Tc00.1047053508173.180, NTF2-related export protein, Trypanosoma cruzi

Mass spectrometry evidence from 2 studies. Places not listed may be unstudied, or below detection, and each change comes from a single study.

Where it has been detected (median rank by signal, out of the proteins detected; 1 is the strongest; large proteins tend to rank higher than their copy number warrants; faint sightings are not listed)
• cultured cells | rank 670 of 1900 (1 study)
• epimastigotes | rank 1400 of 7500 (1 study)
• cultured cells | rank 780 of 1900 (1 study)
• amastigotes | rank 1300 of 4700 (1 study)
• trypomastigotes | rank 1200 of 3400 (1 study)